# Bifunctional aspartokinase/homoserine dehydrogenase 2, chloroplastic (AKHSDH2), Arabidopsis thaliana

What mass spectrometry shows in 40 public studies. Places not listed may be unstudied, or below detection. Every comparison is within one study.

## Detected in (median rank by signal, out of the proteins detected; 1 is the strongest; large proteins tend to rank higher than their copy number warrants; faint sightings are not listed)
* cell suspension culture  no. 1200 of 4800 (1 study)
* leaf epidermis  no. 1100 of 3700 (1 study)
* seedling  no. 1300 of 4300 (13 studies, middle half 1000 to 1300)
* leaf epidermis (Arabidopsis thaliana with Fusarium graminearum)  no. 1200 of 3600 (1 study)
* rosette  no. 1200 of 3100 (4 studies, 910 to 1800)
* whole plant  no. 1500 of 4600 (5 studies, 820 to 2200)
* root  no. 1800 of 6600 (5 studies, 1600 to 2400)
* shoot  no. 1700 of 4400 (5 studies, 980 to 1800)
* leaf  no. 1600 of 3200 (6 studies, 940 to 1800)
* seedling (Arabidopsis thaliana with Actinacidiphila cocklensis)  no. 1500 of 2400 (1 study)
* seedling (Arabidopsis thaliana with Actinacidiphila bryophytorum)  no. 1600 of 2400 (1 study)
* mature pollen  no. 2300 of 3700 (1 study)
* seed  no. 4300 of 7800 (1 study)

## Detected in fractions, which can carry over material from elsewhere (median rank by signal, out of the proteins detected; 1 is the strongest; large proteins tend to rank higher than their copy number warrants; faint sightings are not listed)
* seed, polysomes  no. 1700 of 6400 (1 study)

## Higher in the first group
* seeds of Arabidopsis thaliana accession Col-0; imbibed (48 h) vs after-ripened seeds, monosomal fraction: 4.3x (n=3)
* seedlings of Arabidopsis thaliana Col-0; clpc1 mutant vs wild type: 1.7x (n=3)
* seedlings of Arabidopsis thaliana Col-0; gun1-101 clpc1 double mutant (20 days) vs wild type (11 days): 1.6x (n=3)
* whole seedlings of Arabidopsis thaliana Col-0 grown 3 days in the dark; 48 h white light vs 0 h (etiolated): 3.1x (n=3)
* whole seedlings of Arabidopsis thaliana Col-0 grown 3 days in the dark; 72 h white light vs 0 h (etiolated): 4x (n=3)
* whole seedlings of Arabidopsis thaliana Col-0 grown 3 days in the dark; 96 h white light vs 0 h (etiolated): 4.8x (n=3)

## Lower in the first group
* leaves of 28-day-old Arabidopsis thaliana plants; pNHP1 line vs wild type: 1.9x (n=3)
* leaves of 28-day-old Arabidopsis thaliana plants; pNHP2 line vs wild type: 2x (n=3)
* seeds of Arabidopsis thaliana accession Cvi-0 vs seeds of Arabidopsis thaliana accession Col-0; Cvi-0 vs Col-0, imbibed seeds, monosomal fraction: 3.4x (n=3)
* seeds of Arabidopsis thaliana accession Cvi-0 vs seeds of Arabidopsis thaliana accession Col-0; Cvi-0 vs Col-0, imbibed seeds, polysomal fraction: 2.6x (n=3)
* 6-day-old Arabidopsis thaliana Col-0 seedlings; lincomycin vs untreated, in Col-0: 1.9x (n=3)
* Arabidopsis thaliana Col-0 plants; nitrogen starvation vs control with nitrogen: 2.2x (n=4)
* Arabidopsis thaliana plants; nitrogen starvation vs control with nitrogen, in atg5 knockout: 3.3x (n=4)
* Arabidopsis thaliana plants; nitrogen starvation vs control with nitrogen, in atg7 knockout: 3x (n=4)
* Arabidopsis thaliana plants; nitrogen starvation vs control with nitrogen, in atg8 nine-gene mutant: 2.9x (n=4)

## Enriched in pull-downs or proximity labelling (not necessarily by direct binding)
* streptavidin pull-downs of biotinylated proteins from leaves of Arabidopsis thaliana plants; Tic22-TurboID vs no TurboID, Col-0, high light: quantified only in Tic22-TID Col-0 HL (n=3)